# Uncharacterized protein (5571153), Aedes aegypti [Q16XK1]

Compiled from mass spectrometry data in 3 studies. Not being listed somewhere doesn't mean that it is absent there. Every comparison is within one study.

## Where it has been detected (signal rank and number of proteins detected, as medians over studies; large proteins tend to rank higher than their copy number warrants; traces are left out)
* Aag-2 cells; rank 120 of 1400 (1 study)
* Aag-2 cells (Aedes aegypti with Chikungunya virus); rank 120 of 1300 (1 study)
* midgut; rank 380 of 2900 (1 study)
* testis (Aedes aegypti with Wolbachia pipientis); rank 520 of 2400 (1 study)
* embryo (Aedes aegypti with Wolbachia pipientis); rank 420 of 1000 (1 study)